Title: Saccharomyces cerevisiae RPO26 DNA-directed RNA polymerases I, II, and III subunit RPABC2

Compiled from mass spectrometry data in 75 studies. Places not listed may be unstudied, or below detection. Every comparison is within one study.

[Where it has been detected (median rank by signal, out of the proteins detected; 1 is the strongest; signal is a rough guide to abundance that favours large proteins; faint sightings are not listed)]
  colonies — #810 of 2500 (1 study)
  cultured cells — #970 of 3300 (66 studies, middle half 730 to 1300)
  meiotic cells — #920 of 2600 (1 study)

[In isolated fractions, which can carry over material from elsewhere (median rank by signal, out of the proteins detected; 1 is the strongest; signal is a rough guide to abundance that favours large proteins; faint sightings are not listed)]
  cultured cells, 24,000 g pellet — #190 of 3400 (1 study)
  cultured cells, 78,000 g pellet — #200 of 2800 (1 study)
  cultured cells, 12,000 g pellet — #230 of 3600 (1 study)
  cultured cells, 6,000 g pellet — #340 of 4000 (1 study)
  cultured cells, cytosol — #340 of 2600 (1 study)
  cultured cells, nucleus — #420 of 3300 (1 study)
  cultured cells, 1,000 g pellet — #480 of 3900 (1 study)
  cultured cells, soluble fraction — #400 of 2100 (1 study)
  cultured cells, 3,000 g pellet — #570 of 3900 (1 study)
  cultured cells, chromatin — #800 of 4300 (2 studies, 680 to 910)

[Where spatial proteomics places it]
  nucleus — yeast cells

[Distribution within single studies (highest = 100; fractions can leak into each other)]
  fractions of cultured cells: whole 100, crude membranes 61, ER membranes, Rtn1 immunoisolation 20, carbonate-washed membranes 11
  fractions of cultured cells: 78,000 g pellet 100, 24,000 g pellet 97, 12,000 g pellet 78, 6,000 g pellet 58, down to 3,000 g pellet 41

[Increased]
  Saccharomyces cerevisiae chemostat cultures at dilution rate 0.2 per hour; nitrogen limitation (C/N 30) vs carbon limitation: 3.1x (n=2)
  Saccharomyces cerevisiae chemostat cultures at dilution rate 0.2 per hour; nitrogen limitation (C/N 50) vs carbon limitation: 5.1x (n=2)
  Saccharomyces cerevisiae chemostat cultures at dilution rate 0.2 per hour; nitrogen limitation (C/N 115) vs carbon limitation: 4.9x (n=2)
  Saccharomyces cerevisiae cells; 42 °C for 60 min vs 25 °C, wild type: 5x (n=3)
  Saccharomyces cerevisiae BY4741 cells grown in YPD; tif51A-3 eIF5A mutant vs wild-type, both at 25°C: 1.8x (n=3)
  haploid Saccharomyces cerevisiae cells grown in SCD medium; prior heat shock vs no heat shock, 1 h glucose starvation: 1.5x (n=4)

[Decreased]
  chromatin fraction of alpha-factor G1-arrested Saccharomyces cerevisiae cells; Zeocin vs untreated, in wild-type cells: 2.4x (n=3)

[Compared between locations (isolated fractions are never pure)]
  Saccharomyces cerevisiae cells expressing Elo3 bait grown in SCD complete medium; Elo3-isolated ER membranes vs whole cell lysate: 30x lower (n=3)
  Saccharomyces cerevisiae cells expressing Rtn1 bait grown in SCD complete medium; Rtn1-isolated ER membranes vs whole cell lysate: 29x lower (n=3)